## Cricetulus griseus C1qtnf5 – C1q and tumor necrosis factor related protein 5

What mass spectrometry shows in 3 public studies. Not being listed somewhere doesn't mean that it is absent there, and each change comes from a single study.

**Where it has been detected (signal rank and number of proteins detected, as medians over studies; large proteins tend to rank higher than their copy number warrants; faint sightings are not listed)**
* CHO-K1 cells [#3700 of 5500 (1 study)]

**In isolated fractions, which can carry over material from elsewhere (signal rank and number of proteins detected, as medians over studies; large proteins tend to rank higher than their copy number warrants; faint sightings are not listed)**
* CHO-K1 cells, extracellular vesicles [#54 of 280 (1 study)]

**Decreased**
* non-antibody-producing CHO-K1GS cells grown in shake-flask culture; stationary phase (168 h) vs exponential growth phase (96 h): quantified only in Exponential (n=4)

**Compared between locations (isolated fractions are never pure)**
* Cricetulus griseus CHO-K1 cells; small extracellular vesicles vs microvesicles, logarithmic phase: quantified only in EV log phase (n=2)
* Cricetulus griseus CHO-K1 cells; small extracellular vesicles vs microvesicles, late death phase: quantified only in EV late death (n=2)
* Cricetulus griseus CHO-K1 cells; small extracellular vesicles vs soluble host cell protein, late death phase: quantified only in EV late death (n=2)